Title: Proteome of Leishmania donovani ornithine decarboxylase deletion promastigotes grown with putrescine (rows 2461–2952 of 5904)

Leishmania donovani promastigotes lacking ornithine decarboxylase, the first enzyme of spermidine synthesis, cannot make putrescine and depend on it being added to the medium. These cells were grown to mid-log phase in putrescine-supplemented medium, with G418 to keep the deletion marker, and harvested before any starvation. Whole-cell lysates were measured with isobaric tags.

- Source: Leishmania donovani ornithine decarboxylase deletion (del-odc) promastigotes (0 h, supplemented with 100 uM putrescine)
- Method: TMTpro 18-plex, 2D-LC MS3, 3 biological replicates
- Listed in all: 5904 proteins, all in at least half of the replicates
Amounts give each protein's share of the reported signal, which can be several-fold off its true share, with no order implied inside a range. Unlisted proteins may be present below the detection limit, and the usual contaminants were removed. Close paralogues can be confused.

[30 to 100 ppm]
Gene name	Protein name
LDBPK_010070	BSD domain-containing protein
LDBPK_010180	CLC-type chloride channel, putative
LDBPK_010560	Uncharacterized protein
LDBPK_010760	Uncharacterized protein
LDBPK_020190	Phosphoglycan beta 1,2 arabinosyltransferase
LDBPK_020260	Protein kinase, putative
LDBPK_020290	Ribosomal RNA processing protein, putative
LDBPK_020530	Uncharacterized protein
LDBPK_030140	Uncharacterized protein
LDBPK_030260	FYVE-type domain-containing protein
LDBPK_030730	TatD related DNase family protein
LDBPK_030870	FCP1 homology domain-containing protein
LDBPK_030890	Inorganic diphosphatase
LDBPK_030930	Uncharacterized protein
LDBPK_040350	Uncharacterized protein
LDBPK_040580	Uncharacterized protein
LDBPK_040890	Tetratricopeptide repeat family protein
LDBPK_041080	Transcriptional repressor TCF25 family protein
LDBPK_041140	Cytochrome c oxidase assembly factor, putative
LDBPK_050050	Uncharacterized protein
LDBPK_050260	Uncharacterized protein
LDBPK_050600	Component of oligomeric Golgi complex 4
LDBPK_050800	MYND zinc finger (ZnF) domain-like protein
LDBPK_050920	Paraflagellar rod protein, putative
LDBPK_050950	Glutaminyl cyclase, putative
LDBPK_051070	L-type lectin-like domain-containing protein
LDBPK_051090	Double-strand-break repair protein rad21 homolog, putative
LDBPK_060040	MRP-L46 domain-containing protein
LDBPK_060390	Uncharacterized protein
LDBPK_060480	ATP-NAD kinase-like protein
LDBPK_060490	Condensin complex subunit 2
LDBPK_060630	Carbonic anhydrase
LDBPK_060680	Uncharacterized protein
LDBPK_060750	YEATS domain-containing protein
LDBPK_060940	Aminoacyl-tRNA hydrolase
LDBPK_061010	Uncharacterized protein
LDBPK_061240	Thioredoxin domain-containing protein
LDBPK_061290	FAD_binding_3 domain-containing protein
LDBPK_070010	Ubiquitin activating E1 enzyme, putative
LDBPK_070180	Maoc family dehydratase-like protein
LDBPK_070300	Uncharacterized protein
LDBPK_070480	Leucine Rich repeat family protein
LDBPK_070610	Ras-related protein rab-14, putative
LDBPK_071310	Uncharacterized protein
LDBPK_080090	AP-3 complex subunit delta
LDBPK_080130	Uncharacterized protein
LDBPK_080280	Uncharacterized protein
LDBPK_080440	Uncharacterized protein
LDBPK_080630	Uncharacterized protein
LDBPK_080650	Amastin surface glycofamily protein
LDBPK_090040	Uncharacterized protein
LDBPK_090920	Uncharacterized protein
LDBPK_090960	Ef-hand protein 5, putative
LDBPK_091200	PITH domain-containing protein
LDBPK_091240	Uncharacterized protein
LDBPK_091320	Bromo domain-containing protein
LDBPK_100020	Uncharacterized protein
LDBPK_100620	Zinc-binding dehydrogenase-like protein
LDBPK_100630	Uncharacterized protein
LDBPK_100670	Uncharacterized protein
LDBPK_100680	Flagellar glycoprotein-like protein
LDBPK_100720	Uncharacterized protein
LDBPK_100860	Uncharacterized protein
LDBPK_100890	A_deaminase domain-containing protein
LDBPK_101030	Translation initiation factor eif-2b beta subunit, putative
LDBPK_101140	Uncharacterized protein
LDBPK_101400	Uncharacterized protein
LDBPK_110360	Uncharacterized protein
LDBPK_110390	Uncharacterized protein
LDBPK_110540	tRNA pseudouridine(55) synthase
LDBPK_110740	Uncharacterized protein
LDBPK_110870	Kinesin, putative
LDBPK_111080	Palmitoyltransferase
LDBPK_111300	Uncharacterized protein
LDBPK_120310	GST N-terminal domain-containing protein
LDBPK_120410	Uncharacterized protein
LDBPK_120780	Uncharacterized protein
LDBPK_130010	LisH domain-containing protein
LDBPK_130110	SURF1-like protein
LDBPK_130430	Uncharacterized protein
LDBPK_130610	Oxidoreductase-like protein
LDBPK_130650	C2 domain-containing protein
LDBPK_130840	Actin-like protein, putative
LDBPK_131030	DUF155 domain-containing protein
LDBPK_131370	DNA-directed DNA polymerase
LDBPK_140010	Exosome complex exonuclease, putative
LDBPK_140380	Choline transporter-like protein
LDBPK_140450	Pyr_redox_2 domain-containing protein
LDBPK_140470	Cystathionine beta-lyase-like protein
LDBPK_140660	Elongation of fatty acids protein
LDBPK_140710	Elongation of fatty acids protein
LDBPK_140950	Uncharacterized protein
LDBPK_141210	CSD domain-containing protein
LDBPK_141280	Phosphatidylserine synthase, putative
LDBPK_141420	Delta-6 fatty acid desaturase, putative
LDBPK_141490	Uncharacterized protein
LDBPK_141590	Synaptojanin (N-terminal domain), putative
LDBPK_150180	Serine/threonine-protein kinase, putative
LDBPK_150340	Uncharacterized protein
LDBPK_150370	Ecotin, putative
LDBPK_150650	Uncharacterized protein
LDBPK_150740	Uncharacterized protein
LDBPK_150940	Myo-inositol-1 phosphatase, putative
LDBPK_151150	TFIIB_C_1 domain-containing protein
LDBPK_151230	Nucleoside transporter 1, putative
LDBPK_151330	MGT1 magnesium transporter
LDBPK_151390	Uncharacterized protein
LDBPK_151510	Phosphomevalonate kinase
LDBPK_160030	AAA domain family protein
LDBPK_160250	Elongator complex protein 3
LDBPK_160400	XRN_N domain-containing protein
LDBPK_160660	Uncharacterized protein
LDBPK_161240	RSN1_7TM domain-containing protein
LDBPK_161300	Uncharacterized protein
LDBPK_161410	Uncharacterized protein
LDBPK_161610	Uncharacterized protein
LDBPK_170050	J domain-containing protein
LDBPK_170120	ATP pyrophosphate-lyase
LDBPK_170130	ATP pyrophosphate-lyase
LDBPK_170270	Kinesin motor domain-containing protein
LDBPK_170450	RING-type domain-containing protein
LDBPK_170640	Bis(5'-nucleosyl)-tetraphosphatase,symmetrical-li keprotein
LDBPK_170840	Uncharacterized protein
LDBPK_170960	Uncharacterized protein
LDBPK_171000	Uncharacterized protein
LDBPK_171310	MSP domain-containing protein
LDBPK_171580	Ferrochelatase-like protein
LDBPK_180350	ATP12 chaperone protein, putative
LDBPK_180500	Uncharacterized protein
LDBPK_180530	Tubulin binding cofactor C, putative
LDBPK_180610	Zn-finger in Ran binding protein and others family protein
LDBPK_180860	Uncharacterized protein
LDBPK_181270	Mitochondrial carrier family protein
LDBPK_181410	Chaperone DNAJ protein, putative
LDBPK_181420	EF-hand domain-containing protein
LDBPK_181440	Uncharacterized protein
LDBPK_181520	Kinesin, putative
LDBPK_181580	Uncharacterized protein
LDBPK_181620	Uncharacterized protein
LDBPK_190220	Complex1_LYR_dom domain-containing protein
LDBPK_190240	TOG domain-containing protein
LDBPK_190310	GDT1 family protein
LDBPK_190500	Uncharacterized protein
LDBPK_190570	Amastin surface glycofamily protein
LDBPK_190580	Tubulin-folding cofactor C
LDBPK_190720	Uncharacterized protein
LDBPK_191140	RING-type domain-containing protein
LDBPK_191630	SRP19 family protein
LDBPK_200730	Uncharacterized protein
LDBPK_200760	Uncharacterized protein
LDBPK_200790	Uncharacterized protein
LDBPK_200810	Uncharacterized protein
LDBPK_200880	ATP-dependent RNA helicase, putative
LDBPK_200890	Transcription elongation factor 1 homolog
LDBPK_200950	PPIase cyclophilin-type domain-containing protein
LDBPK_200960	DUF4379 domain-containing protein
LDBPK_201170	Pre-mRNA-splicing factor 38
LDBPK_201230	Calpain-like cysteine peptidase, putative
LDBPK_201310	DUF1935 domain-containing protein
LDBPK_201550	Hypothetical_protein_conserved
LDBPK_210100	Guanine nucleotide-binding protein subunit beta-like protein
LDBPK_210160	Calpain, putative
LDBPK_210190	Guanylate cyclase
LDBPK_210200	Uncharacterized protein
LDBPK_210390	Vacuolar protein sorting-associated protein 51 homolog
LDBPK_210450	Uncharacterized protein
LDBPK_210480	Ferredoxin NADP+ reductase-like protein
LDBPK_210730	Metallo-beta-lactamase family-like protein
LDBPK_210810	MICOS complex subunit MIC10
LDBPK_211350	IQ calmodulin-binding motif containing protein, putative
LDBPK_211510	Uncharacterized protein
LDBPK_211580	SMC hinge domain-containing protein
LDBPK_211680	Cytochrome b5 heme-binding domain-containing protein
LDBPK_211970	Rad60-SLD_2 domain-containing protein
LDBPK_220380	TFIIS helical bundle-like domain containing protein, putative
LDBPK_220430	Kinesin-like protein
LDBPK_220450	Protein RER1
LDBPK_220460	TsaA-like domain-containing protein
LDBPK_220650	Uncharacterized protein
LDBPK_220700	Uncharacterized protein
LDBPK_220720	Uncharacterized protein
LDBPK_220820	Uncharacterized protein
LDBPK_220900	Uncharacterized protein
LDBPK_220910	CRAL-TRIO domain-containing protein
LDBPK_221090	MORN repeat-containing protein 5
LDBPK_221360	Uncharacterized protein
LDBPK_221380	Dephospho-CoA kinase, putative
LDBPK_221430	Exosome complex exonuclease RRP45 homolog, putative
LDBPK_221440	Uncharacterized protein
LDBPK_230080	Agmatinase-like protein
LDBPK_230100	DUF1767 domain-containing protein
LDBPK_230180	Uncharacterized protein
LDBPK_230240	ATP-binding cassette protein subfamily C, member 2, putative
LDBPK_230350	DUF7920 domain-containing protein
LDBPK_230530	AMPKBI domain-containing protein
LDBPK_230620	Oxidoreductase-like protein
LDBPK_230730	Uncharacterized protein
LDBPK_231050	Quinone oxidoreductase-like protein
LDBPK_231080	Protein arginine methyltransferase NDUFAF7
LDBPK_231140	Uncharacterized protein
LDBPK_231350	Uncharacterized protein
LDBPK_231360	Uncharacterized protein
LDBPK_231470	Uncharacterized protein
LDBPK_231480	Uncharacterized protein
LDBPK_231620	Transmembrane protein
LDBPK_231790	Uncharacterized protein
LDBPK_231870	Uncharacterized protein
LDBPK_240010	Protein-serine/threonine kinase
LDBPK_240030	Uncharacterized protein
LDBPK_240220	Protein kinase, putative
LDBPK_240730	Mitochondrial translocase subunit, putative
LDBPK_240860	Dynein arm light chain, putative
LDBPK_241490	HpcH_HpaI domain-containing protein
LDBPK_241870	Uncharacterized protein
LDBPK_242050	Uncharacterized protein
LDBPK_242070	Uncharacterized protein
LDBPK_242270	Basal body component, putative
LDBPK_242310	AAA+ ATPase domain-containing protein
LDBPK_242330	Corrinoid adenosyltransferase
LDBPK_242400	Coiled-coil domain-containing protein 153
LDBPK_250190	Ubiquitin carboxyl-terminal hydrolase
LDBPK_250390	Uncharacterized protein
LDBPK_250570	J domain-containing protein
LDBPK_250610	Uncharacterized protein
LDBPK_250720	Uncharacterized protein
LDBPK_250830	DNL-type domain-containing protein
LDBPK_251030	Uncharacterized protein
LDBPK_251190	Alpha-tubulin N-acetyltransferase
LDBPK_251310	CULLIN_2 domain-containing protein
LDBPK_251390	Abnormal spindle-like microcephaly-associated protein ASH domain-containing protein
LDBPK_251630	ER-Golgi trafficking TRAPP I complex 85 kDa subunit family protein
LDBPK_251820	Mitochondrial RNA binding complex 1 subunit, putative
LDBPK_251830	DUF1935 domain-containing protein
LDBPK_251890	Uncharacterized protein
LDBPK_251930	Guanine nucleotide-binding protein subunit beta-like protein
LDBPK_251990	Uncharacterized protein
LDBPK_252290	DnaJ domain family protein
LDBPK_252410	EF-hand domain-containing protein
LDBPK_252530	Uncharacterized protein
LDBPK_260260	GTPase Der
LDBPK_260270	Uncharacterized protein
LDBPK_260660	t-SNARE coiled-coil homology domain-containing protein
LDBPK_260820	RNA-editing complex protein MP100, putative
LDBPK_261350	Guanine nucleotide-binding protein-like protein
LDBPK_261510	RRM domain-containing protein
LDBPK_261630	40S ribosomal protein S33, putative
LDBPK_261700	Uncharacterized protein
LDBPK_261850	ELMO domain-containing protein
LDBPK_261890	DUF4460 domain-containing protein
LDBPK_261920	Deoxyhypusine hydroxylase
LDBPK_261940	Uncharacterized protein
LDBPK_262150	Uncharacterized protein
LDBPK_262240	GDP-mannose 4,6 dehydratase, putative
LDBPK_262340	Guanine nucleotide-binding protein subunit beta-like protein
LDBPK_262580	Uncharacterized protein
LDBPK_262630	Uncharacterized protein
LDBPK_270050	DEAD-box helicase-like protein
LDBPK_270230	Uncharacterized protein
LDBPK_270280	Uncharacterized protein
LDBPK_270460	RNA processing factor 1, putative
LDBPK_270610	Stress-response A/B barrel domain-containing protein
LDBPK_270710	Uncharacterized protein
LDBPK_270770	Pep3/Vps18/deep orange family protein
LDBPK_270800	XRN_N domain-containing protein
LDBPK_271200	Uncharacterized protein
LDBPK_271460	Diacylglycerol acyltransferase, putative
LDBPK_271660	C-CAP/cofactor C-like domain-containing protein
LDBPK_272100	FCP1 homology domain-containing protein
LDBPK_272130	Dual specificity protein phosphatase, putative
LDBPK_272250	Protein phosphatase-like protein
LDBPK_280070	Uncharacterized protein
LDBPK_280100	Uncharacterized protein
LDBPK_280180	Uncharacterized protein
LDBPK_280720	Uncharacterized protein
LDBPK_280780	Uncharacterized protein
LDBPK_281030	Oxidoreductase-like protein
LDBPK_281250	Long-chain-fatty-acid-coA ligase protein,putative
LDBPK_281480	Haloacid dehalogenase-like hydrolase, putative
LDBPK_281790	Uncharacterized protein
LDBPK_282060	Zinc transporter, putative
LDBPK_282150	Uncharacterized protein
LDBPK_282280	Dynein light chain
LDBPK_282410	Hd phosphohydrolase family protein
LDBPK_282460	Glucose-1-phosphate adenylyltransferase/Bifunctional protein GlmU-like C-terminal hexapeptide domain-containing protein
LDBPK_282790	Leucine rich repeat protein, putative
LDBPK_282980	Spindle pole body component
LDBPK_290010	3,2-trans-enoyl-CoA isomerase, mitochondrial-like protein
LDBPK_290040	Uncharacterized protein
LDBPK_290220	Uncharacterized protein
LDBPK_290320	Uncharacterized protein
LDBPK_290370	C2H2-type domain-containing protein
LDBPK_290430	C3H1-type domain-containing protein
LDBPK_290450	Metallophos domain-containing protein
LDBPK_290620	NF-X1 type zinc finger containing protein, putative
LDBPK_290770	Guanine nucleotide-binding protein subunit beta-like protein
LDBPK_291130	Cyclic nucleotide-binding domain-containing protein
LDBPK_291200	Uncharacterized protein
LDBPK_291440	RNA-binding protein, putative
LDBPK_291490	Uncharacterized protein
LDBPK_291760	REH2 DRSM domain-containing protein
LDBPK_292180	Uncharacterized protein
LDBPK_292210	AAA domain family protein
LDBPK_292520	PlsC domain-containing protein
LDBPK_292540	Uncharacterized protein
LDBPK_292560	Heat shock protein 20, putative
LDBPK_292690	Uncharacterized protein
LDBPK_292840	START domain-containing protein
LDBPK_292920	Ribonuclease inhibitor-like protein
LDBPK_300030	Uncharacterized protein
LDBPK_300150	Leucine-rich repeat protein, putative
LDBPK_300220	RanBP2-type domain-containing protein
LDBPK_300310	Uncharacterized protein
LDBPK_300450	RRF domain-containing protein
LDBPK_300860	Uncharacterized protein
LDBPK_301210	MI domain-containing protein
LDBPK_301340	Uncharacterized protein
LDBPK_301640	Uncharacterized protein
LDBPK_301800	Queuine tRNA-ribosyltransferase, putative
LDBPK_301880	Adenylate kinase isoenzyme 6 homolog
LDBPK_302340	Uncharacterized protein
LDBPK_302560	ADF-H domain-containing protein
LDBPK_302600	RNA-binding protein, putative
LDBPK_302930	Mitogen-activated protein kinase 5, putative
LDBPK_303100	Kinesin, putative
LDBPK_303150	S-adenosylmethionine decarboxylase proenzyme
LDBPK_303250	Uncharacterized protein
LDBPK_303260	Uncharacterized protein
LDBPK_303370	BAR domain-containing protein
LDBPK_303490	DNA ligase
LDBPK_303670	Uncharacterized protein
LDBPK_310210	NLE domain-containing protein
LDBPK_310700	EF-hand domain-containing protein
LDBPK_311100	Cilia- and flagella-associated protein 300
LDBPK_311190	Cytochrome b5 heme-binding domain-containing protein
LDBPK_311290	p-glycoprotein e
LDBPK_311320	Uncharacterized protein
LDBPK_311420	zf-LSD1 domain-containing protein
LDBPK_311530	Uncharacterized protein
LDBPK_311650	NTPase_I-T domain-containing protein
LDBPK_312090	CRAL-TRIO domain-containing protein
LDBPK_312440	Uncharacterized protein
LDBPK_312860	RRM domain-containing protein
LDBPK_312940	Uncharacterized protein
LDBPK_312960	Protein kinase, putative
LDBPK_312990	RING-type domain-containing protein
LDBPK_313280	Dynein-associated protein, putative
LDBPK_320200	Actin-like protein
LDBPK_320420	Uncharacterized protein
LDBPK_320450	WW domain-containing protein
LDBPK_320480	Leucine Rich repeat family protein
LDBPK_320520	Ras-related rab-4, putative
LDBPK_320870	Cyclin
LDBPK_321220	Elongation of fatty acids protein
LDBPK_321340	RNA polymerase-like protein, putative
LDBPK_321390	PPPDE domain-containing protein
LDBPK_321500	Uncharacterized protein
LDBPK_321690	Uncharacterized protein
LDBPK_321890	Uncharacterized protein
LDBPK_322110	DUF4200 domain-containing protein
LDBPK_322420	Membrane associated protein-like protein
LDBPK_322530	Nsp1_C domain-containing protein
LDBPK_322590	Uncharacterized protein
LDBPK_322670	Cyclic nucleotide-binding domain-containing protein
LDBPK_322680	HDc domain-containing protein
LDBPK_322810	Kinteoplast poly(A) polymerase complex 1 subunit, putative
LDBPK_322820	VASt domain-containing protein
LDBPK_322840	Uncharacterized protein
LDBPK_322860	Trafficking protein particle complex subunit
LDBPK_322870	Uncharacterized protein
LDBPK_322970	Uncharacterized protein
LDBPK_322990	Dynein axonemal assembly factor 4
LDBPK_323080	Tubulin-tyrosine ligase-like protein
LDBPK_323280	ATP-binding cassette protein subfamily B, member 3, putative
LDBPK_323360	Leucine Rich repeat family protein
LDBPK_323520	CYC2-like cyclin, putative
LDBPK_323600	Alpha/beta hydrolase family protein
LDBPK_324080	SPRY domain/HECT-domain (Ubiquitin-transferase)
LDBPK_324100	Suppressor of forked domain-containing protein
LDBPK_330060	Guanine nucleotide-binding protein subunit beta-like protein
LDBPK_330110	Uncharacterized protein
LDBPK_330130	Centrosomal protein of 19 kDa
LDBPK_330210	Zinc carboxypeptidase, putative
LDBPK_330320	Autophagocytosis protein, putative
LDBPK_330510	Uncharacterized protein
LDBPK_330570	Uncharacterized protein
LDBPK_330740	Uncharacterized protein
LDBPK_330750	Cns1/TTC4 wheel domain-containing protein
LDBPK_330910	Uncharacterized protein
LDBPK_330930	Uncharacterized protein
LDBPK_331320	Uncharacterized protein
LDBPK_331610	PRA1 family protein
LDBPK_331960	ATP-binding cassette protein subfamily D, member 3, putative
LDBPK_332390	Mannosyl-glycoprotein endo-beta-N-acetylglucosaminidase
LDBPK_332530	Ras-like small GTPases, putative
LDBPK_332540	Diphthamide synthesis protein
LDBPK_332780	LIM zinc-binding domain-containing protein
LDBPK_332860	Beta-ketoacyl-[acyl-carrier-protein] synthase I
LDBPK_333000	D-alanyl-glycyl endopeptidase-like protein
LDBPK_340050	Cleft_lip_and_palate_transmembrane_protein_1_(CLP TM1)_putative/Pfam:PF05602
LDBPK_340330	PseudoU_synth_1 domain-containing protein
LDBPK_340550	Ch34 protein
LDBPK_340610	Nuclear cap binding complex subunit CBP110
LDBPK_340760	Uncharacterized protein
LDBPK_340920	C3H1-type domain-containing protein
LDBPK_341090	Uncharacterized protein
LDBPK_341100	EF-hand domain-containing protein
LDBPK_341190	SBDS protein C-terminal domain family protein
LDBPK_341330	Adenylyl cyclase
LDBPK_341520	Uncharacterized protein
LDBPK_341600	Uncharacterized protein
LDBPK_341900	NAD-dependent protein deacylase
LDBPK_342000	Glycosyl hydrolase family 65 central catalytic domain/Glycosyl hydrolase family 65, C-terminal domain containing protein, putative
LDBPK_342030	RNA helicase
LDBPK_342040	Dynamin-type G domain-containing protein
LDBPK_342180	Aminotransferase class IV, putative
LDBPK_342320	Protein phosphatase 2C-like protein
LDBPK_342480	CNNM transmembrane domain-containing protein
LDBPK_342760	Uncharacterized protein
LDBPK_343200	Lactamase_B domain-containing protein
LDBPK_343320	Uncharacterized protein
LDBPK_343420	Uncharacterized protein
LDBPK_343930	Uncharacterized protein
LDBPK_343950	Uncharacterized protein
LDBPK_344190	RNA-binding protein-like protein
LDBPK_344210	Uncharacterized protein
LDBPK_350200	Uncharacterized protein
LDBPK_350310	Uncharacterized protein
LDBPK_350350	Uncharacterized protein
LDBPK_350610	Uncharacterized protein
LDBPK_350630	Nup53/35/40-type RNA recognition motif containing protein, putative
LDBPK_351510	Mitochondrial import inner membrane translocase subunit TIM50
LDBPK_351740	Dynein-associated roadblock protein-like protein
LDBPK_352110	Uncharacterized protein
LDBPK_352170	Uncharacterized protein
LDBPK_352330	Uncharacterized protein
LDBPK_352530	Uncharacterized protein
LDBPK_352610	Uncharacterized protein
LDBPK_352710	Ankyrin repeat protein, putative
LDBPK_352750	Uncharacterized protein
LDBPK_352910	Uncharacterized protein
LDBPK_353260	EF-hand domain-containing protein
LDBPK_353520	PKS_AT domain-containing protein
LDBPK_353960	Uncharacterized protein
LDBPK_354190	Uncharacterized protein
LDBPK_354220	Elongation factor 1-alpha, putative
LDBPK_354300	SAC domain-containing protein
LDBPK_354400	Uncharacterized protein
LDBPK_354810	Glyceraldehyde-3-phosphate dehydrogenase-like protein
LDBPK_354860	AMP deaminase
LDBPK_360140	PUB domain-containing protein
LDBPK_360400	Phosphatidylinositol-4-phosphate 5-kinase-like protein
LDBPK_360780	Mitogen-activated protein kinase
LDBPK_360960	Protein kinase, putative
LDBPK_361030	Uncharacterized protein
LDBPK_361080	Uncharacterized protein
LDBPK_361200	Short chain 3-hydroxyacyl-CoA dehydrogenase, putative
LDBPK_361380	J domain-containing protein
LDBPK_361440	Uncharacterized protein
LDBPK_361590	Protein kinase, putative
LDBPK_361610	B-box zinc finger family protein
LDBPK_361820	Uncharacterized protein
LDBPK_361830	Uncharacterized protein
LDBPK_362040	Nucleoside transporter 1, putative
LDBPK_362110	Uncharacterized protein
LDBPK_362170	Serine/threonine-protein phosphatase
LDBPK_362230	J domain-containing protein
LDBPK_362270	Uncharacterized protein
LDBPK_362310	Protein-tyrosine phosphatase 1-like protein
LDBPK_362340	Choline transporter-like protein
LDBPK_362910	Uncharacterized protein
LDBPK_363060	Uncharacterized protein
LDBPK_363320	cobW domain-containing protein
LDBPK_363470	Actin-like protein, putative
LDBPK_363580	Vacuolar protein sorting-associated protein-like protein
LDBPK_363600	SNF7-like protein
LDBPK_363740	Non-canonical E2 ubiquitin-conjugating enzyme C-terminal domain-containing protein
LDBPK_364080	Uncharacterized protein
LDBPK_364470	Uncharacterized protein
LDBPK_364510	Trypanothione synthetase-like protein
LDBPK_364610	Spindle pole body component
LDBPK_364750	ABC1 protein, putative
LDBPK_365050	Guanine nucleotide-binding protein subunit beta-like protein
LDBPK_365120	Exosome-associated protein 4, putative
LDBPK_365150	Calponin-homology (CH) domain-containing protein
LDBPK_365250	Uncharacterized protein
LDBPK_365460	Hypothetical_protein_conserved
LDBPK_365490	Adaptin, putative
LDBPK_366080	Nitroreductase domain-containing protein
LDBPK_366140	Ras-like small GTPases, putative
LDBPK_366560	Glucose transporter, lmgt1
LDBPK_366690	HU-CCDC81_euk_2 domain-containing protein
LDBPK_367300	Elks delta-like protein